Candida albicans HSP78 (Heat shock protein 78, mitochondrial)

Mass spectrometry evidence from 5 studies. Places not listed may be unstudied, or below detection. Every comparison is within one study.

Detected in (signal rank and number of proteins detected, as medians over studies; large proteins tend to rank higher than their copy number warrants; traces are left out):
cultured cells	no. 360 of 3600 (3 studies, 340 to 1500)
bone marrow-derived macrophages (Mus musculus with Candida albicans)	no. 2100 of 9300 (1 study)

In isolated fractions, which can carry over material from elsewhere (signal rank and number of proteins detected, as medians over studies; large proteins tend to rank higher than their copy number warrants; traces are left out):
cultured cells, mitochondria	no. 190 of 2000 (1 study)